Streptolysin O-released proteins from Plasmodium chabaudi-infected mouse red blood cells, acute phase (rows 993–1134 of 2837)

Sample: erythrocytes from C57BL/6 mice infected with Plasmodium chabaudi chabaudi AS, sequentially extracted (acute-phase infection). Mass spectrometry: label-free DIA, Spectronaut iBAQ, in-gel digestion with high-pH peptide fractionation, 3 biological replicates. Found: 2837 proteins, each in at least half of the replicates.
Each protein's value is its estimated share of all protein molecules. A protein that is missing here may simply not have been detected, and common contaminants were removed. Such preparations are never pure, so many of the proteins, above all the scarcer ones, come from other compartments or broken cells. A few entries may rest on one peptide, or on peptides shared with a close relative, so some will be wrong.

rank	gene	name	matched species	amount (ppm)	seen in
993	Zw10	Centromere/kinetochore protein zw10 homolog	Mus musculus	38	3/3
994	Aco1	Cytoplasmic aconitate hydratase	Mus musculus	38	3/3
995	Gsta4	Glutathione S-transferase A4	Mus musculus	38	3/3
996	Celf1	CUGBP Elav-like family member 1	Mus musculus	38	3/3
997	Ciao1	Probable cytosolic iron-sulfur protein assembly protein CIAO1	Mus musculus	37	3/3
998	Vwa5a	von Willebrand factor A domain-containing protein 5A	Mus musculus	37	3/3
999	Rabl3	Rab-like protein 3	Mus musculus	37	2/3
1000	Mettl26	Methyltransferase-like 26	Mus musculus	37	2/3
1001	PCHAS_0620000	Ham1-like protein, putative	Plasmodium chabaudi	37	3/3
1002	Gtpbp2	GTP-binding protein 2	Mus musculus	37	3/3
1003	Ccs	Copper chaperone for superoxide dismutase	Mus musculus	37	3/3
1004	PCHAS_1426800	RNA-binding protein, putative	Plasmodium chabaudi	37	3/3
1005	PCHAS_1010200	clathrin light chain, putative	Plasmodium chabaudi	37	3/3
1006	Actn4	Alpha-actinin-4	Mus musculus	37	3/3
1007	Usp4	Ubiquitin carboxyl-terminal hydrolase 4	Mus musculus	37	3/3
1008	PCHAS_1111400	glutathione synthetase, putative	Plasmodium chabaudi	37	3/3
1009	PCHAS_0812300	DNA primase large subunit, putative	Plasmodium chabaudi	36	3/3
1010	Tyms	Thymidylate synthase	Mus musculus	36	3/3
1011	Ccdc6	Coiled-coil domain-containing protein 6	Mus musculus	36	3/3
1012	PCHAS_0102600	RNA-binding protein, putative	Plasmodium chabaudi	36	3/3
1013	PCHAS_0402300	RNA-binding protein, putative	Plasmodium chabaudi	36	2/3
1014	PCHAS_1031300	mini-chromosome maintenance complex-binding protein, putative	Plasmodium chabaudi	36	3/3
1015	PCHAS_1202900	U5 small nuclear ribonucleoprotein component, putative	Plasmodium chabaudi	36	3/3
1016	Ppp2ca	Serine/threonine-protein phosphatase 2A catalytic subunit alpha isoform	Mus musculus	36	3/3
1017	PCHAS_1326600	pyridoxal 5'-phosphate synthase, putative	Plasmodium chabaudi	36	3/3
1018	Isg20	Interferon-stimulated gene 20 kDa protein	Mus musculus	36	3/3
1019	Mad2l1	Mitotic spindle assembly checkpoint protein MAD2A	Mus musculus	36	3/3
1020	PCHAS_1134300	zinc finger protein, putative	Plasmodium chabaudi	36	3/3
1021	Tufm	Elongation factor Tu, mitochondrial	Mus musculus	36	3/3
1022	PCHAS_0602300	fam-a protein	Plasmodium chabaudi	36	3/3
1023	Ykt6	Synaptobrevin homolog YKT6	Mus musculus	36	3/3
1024	Gars1	Glycine--tRNA ligase	Mus musculus	36	3/3
1025	PCHAS_1411800	AP-1 complex subunit mu-1, putative	Plasmodium chabaudi	36	3/3
1026	Msra	Mitochondrial peptide methionine sulfoxide reductase	Mus musculus	35	3/3
1027	Ap1m1	AP-1 complex subunit mu-1	Mus musculus	35	3/3
1028	Stx7	Syntaxin-7	Mus musculus	35	3/3
1029	Gmppa	Mannose-1-phosphate guanylyltransferase regulatory subunit alpha	Mus musculus	35	3/3
1030	Prdx5	Peroxiredoxin-5, mitochondrial	Mus musculus	35	3/3
1031	Coro1c	Coronin-1C	Mus musculus	35	3/3
1032	Inhca	Inhibitor of carbonic anhydrase	Mus musculus	35	3/3
1033	Nudt5	ADP-sugar pyrophosphatase	Mus musculus	35	3/3
1034	Kif2a	Kinesin-like protein KIF2A	Mus musculus	34	3/3
1035	Tubb5	Tubulin beta-5 chain	Mus musculus	34	3/3
1036	Snd1	Staphylococcal nuclease domain-containing protein 1	Mus musculus	34	3/3
1037	Tapbp	Tapasin	Mus musculus	34	2/3
1038	Atp5pd	ATP synthase peripheral stalk subunit d, mitochondrial	Mus musculus	34	2/3
1039	Dnph1	5-hydroxymethyl-dUMP N-hydrolase	Mus musculus	34	3/3
1040	PCHAS_0615000	LITAF-like zinc finger protein, putative	Plasmodium chabaudi	34	3/3
1041	Nit1	Deaminated glutathione amidase	Mus musculus	34	3/3
1042	PCHAS_1105200	mediator of RNA polymerase II transcription subunit 11, putative	Plasmodium chabaudi	34	3/3
1043	Psmd10	26S proteasome non-ATPase regulatory subunit 10	Mus musculus	34	3/3
1044	Epn1	Epsin-1	Mus musculus	34	3/3
1045	Acaa2	3-ketoacyl-CoA thiolase, mitochondrial	Mus musculus	34	3/3
1046	Psat1	Phosphoserine aminotransferase	Mus musculus	34	3/3
1047	Usp9x	Ubiquitin carboxyl-terminal hydrolase 9X	Mus musculus	33	3/3
1048	PCHAS_1416900	choline-phosphate cytidylyltransferase, putative	Plasmodium chabaudi	33	3/3
1049	Rab8a	Ras-related protein Rab-8A	Mus musculus	33	3/3
1050	Ampd3	AMP deaminase 3	Mus musculus	33	3/3
1051	PCHAS_1302400	fam-a protein	Plasmodium chabaudi	33	3/3
1052	PCHAS_1425700	translation initiation factor SUI1, putative	Plasmodium chabaudi	33	3/3
1053	Ist1	IST1 homolog	Mus musculus	33	3/3
1054	PCHAS_1342000	nucleoside-diphosphatase, putative	Plasmodium chabaudi	33	3/3
1055	Pla2g4c	Cytosolic phospholipase A2 gamma	Mus musculus	32	3/3
1056	Gstm1	Glutathione S-transferase Mu 1	Mus musculus	32	2/3
1057	PCHAS_0304700	hexose transporter, putative	Plasmodium chabaudi	32	3/3
1058	Ppp2r1b	Serine/threonine-protein phosphatase 2A 65 kDa regulatory subunit A beta isoform	Mus musculus	32	3/3
1059	Pmpca	Mitochondrial-processing peptidase subunit alpha	Mus musculus	32	2/3
1060	Ddx3x	ATP-dependent RNA helicase DDX3X	Mus musculus	32	3/3
1061	Chordc1	Cysteine and histidine-rich domain-containing protein 1	Mus musculus	32	3/3
1062	PCHAS_0810900	exoribonuclease, putative	Plasmodium chabaudi	32	3/3
1063	PCHAS_0607200	conserved Plasmodium protein, unknown function	Plasmodium chabaudi	32	3/3
1064	PCHAS_0404700	transporter, putative	Plasmodium chabaudi	32	3/3
1065	Csnk1g2	Casein kinase I isoform gamma-2	Mus musculus	32	2/3
1066	PCHAS_0213000	Plasmodium exported protein, unknown function	Plasmodium chabaudi	32	3/3
1067	PCHAS_1327400	ubiquitin carboxyl-terminal hydrolase isozyme L3, putative	Plasmodium chabaudi	32	3/3
1068	Pitpnb	Phosphatidylinositol transfer protein beta isoform	Mus musculus	32	3/3
1069	Hnrnpa3	Heterogeneous nuclear ribonucleoprotein A3	Mus musculus	31	3/3
1070	Dnaja2	DnaJ homolog subfamily A member 2	Mus musculus	31	3/3
1071	Pdcd6	Programmed cell death protein 6	Mus musculus	31	3/3
1072	Ybx3	Y-box-binding protein 3	Mus musculus	31	3/3
1073	Abcf1	ATP-binding cassette sub-family F member 1	Mus musculus	31	3/3
1074	Hspa1l	Heat shock 70 kDa protein 1-like	Mus musculus	31	2/3
1075	Dtd2	D-aminoacyl-tRNA deacylase 2	Mus musculus	31	3/3
1076	Ehd4	EH domain-containing protein 4	Mus musculus	31	3/3
1077	Lancl1	Glutathione S-transferase LANCL1	Mus musculus	31	3/3
1078	Hadhb	Trifunctional enzyme subunit beta, mitochondrial	Mus musculus	31	3/3
1079	Slc25a10	Mitochondrial dicarboxylate carrier	Mus musculus	30	3/3
1080	Rab3il1	Guanine nucleotide exchange factor for Rab-3A	Mus musculus	30	3/3
1081	PCHAS_1351900	SAM-dependent RNA methyltransferase, putative	Plasmodium chabaudi	30	3/3
1082	PCHAS_1416200	exportin-T, putative	Plasmodium chabaudi	30	3/3
1083	Mvp	Major vault protein	Mus musculus	30	3/3
1084	Ddx39b	Spliceosome RNA helicase Ddx39b	Mus musculus	30	3/3
1085	Tbc1d15	TBC1 domain family member 15	Mus musculus	30	3/3
1086	Ranbp10	Ran-binding protein 10	Mus musculus	30	3/3
1087	Kras	GTPase KRas	Mus musculus	30	3/3
1088	Rpe	Ribulose-phosphate 3-epimerase	Mus musculus	30	3/3
1089	Grb2	Growth factor receptor-bound protein 2	Mus musculus	30	3/3
1090	Eif2ak1	Eukaryotic translation initiation factor 2-alpha kinase 1	Mus musculus	30	3/3
1091	PCHAS_1409700	U4/U6 small nuclear ribonucleoprotein PRP3, putative	Plasmodium chabaudi	30	3/3
1092	Get3	ATPase GET3	Mus musculus	29	3/3
1093	PCHAS_0407200	DNA polymerase delta small subunit, putative	Plasmodium chabaudi	29	3/3
1094	Rplp1	Large ribosomal subunit protein P1	Mus musculus	29	3/3
1095	Eif4g1	Eukaryotic translation initiation factor 4 gamma 1	Mus musculus	29	3/3
1096	Atp6v1d	V-type proton ATPase subunit D	Mus musculus	29	3/3
1097	PCHAS_0823300	ubiquitin-like protein, putative	Plasmodium chabaudi	29	3/3
1098	PCHAS_1232100	ubiquitin carboxyl-terminal hydrolase 2, putative	Plasmodium chabaudi	29	3/3
1099	Gnb2	Guanine nucleotide-binding protein G(I)/G(S)/G(T) subunit beta-2	Mus musculus	29	3/3
1100	PCHAS_1331300	fam-a protein	Plasmodium chabaudi	29	2/3
1101	Stat5a	Signal transducer and activator of transcription 5A	Mus musculus	29	3/3
1102	PCHAS_0822200	ubiquitin-conjugating enzyme E2, putative	Plasmodium chabaudi	28	2/3
1103	PCHAS_0200051	conserved Plasmodium protein, unknown function	Plasmodium chabaudi	28	3/3
1104	Alas2	5-aminolevulinate synthase, erythroid-specific, mitochondrial	Mus musculus	28	3/3
1105	Ube2v2	Ubiquitin-conjugating enzyme E2 variant 2	Mus musculus	28	3/3
1106	PCHAS_0809200	ATP-dependent protease ATPase subunit ClpY, putative	Plasmodium chabaudi	28	2/3
1107	PCHAS_1353100	Voldacs domain-containing protein, putative	Plasmodium chabaudi	28	3/3
1108	PCHAS_1225600	serine/threonine protein kinase, FIKK family	Plasmodium chabaudi	28	3/3
1109	Acads	Short-chain specific acyl-CoA dehydrogenase, mitochondrial	Mus musculus	28	3/3
1110	Suclg2	Succinate--CoA ligase [GDP-forming] subunit beta, mitochondrial	Mus musculus	28	3/3
1111	PCHAS_0200061	fam-a protein	Plasmodium chabaudi	28	3/3
1112	PCHAS_0917900	serine/threonine protein kinase, putative	Plasmodium chabaudi	28	3/3
1113	PCHAS_1106900	protein CAF40, putative	Plasmodium chabaudi	28	3/3
1114	Armc6	Armadillo repeat-containing protein 6	Mus musculus	28	3/3
1115	Dtd1	D-aminoacyl-tRNA deacylase 1	Mus musculus	28	3/3
1116	Echs1	Enoyl-CoA hydratase, mitochondrial	Mus musculus	28	2/3
1117	Rasgrp2	RAS guanyl-releasing protein 2	Mus musculus	28	3/3
1118	G3bp1	Ras GTPase-activating protein-binding protein 1	Mus musculus	28	3/3
1119	Usp7	Ubiquitin carboxyl-terminal hydrolase 7	Mus musculus	28	3/3
1120	PCHAS_1355900	conserved Plasmodium protein, unknown function	Plasmodium chabaudi	27	2/3
1121	Taok3	Serine/threonine-protein kinase TAO3	Mus musculus	27	3/3
1122	Wipi2	WD repeat domain phosphoinositide-interacting protein 2	Mus musculus	27	3/3
1123	Psmb9	Proteasome subunit beta type-9	Mus musculus	27	3/3
1124	Idh3a	Isocitrate dehydrogenase [NAD] subunit alpha, mitochondrial	Mus musculus	27	3/3
1125	Plekhf2	Pleckstrin homology domain-containing family F member 2	Mus musculus	27	3/3
1126	Ap2b1	AP-2 complex subunit beta	Mus musculus	27	3/3
1127	PCHAS_1423700	GTP-binding translation elongation factor, putative	Plasmodium chabaudi	27	3/3
1128	Nae1	NEDD8-activating enzyme E1 regulatory subunit	Mus musculus	27	3/3
1129	F10	Coagulation factor X	Mus musculus	27	3/3
1130	PCHAS_1145500	tryptophan-rich protein	Plasmodium chabaudi	27	3/3
1131	PCHAS_0917100	conserved protein, unknown function	Plasmodium chabaudi	27	3/3
1132	PCHAS_0938321	fam-a protein	Plasmodium chabaudi	27	3/3
1133	Oas3	2'-5'-oligoadenylate synthase 3	Mus musculus	27	3/3
1134	PCHAS_0819400	cytochrome b5, putative	Plasmodium chabaudi	27	3/3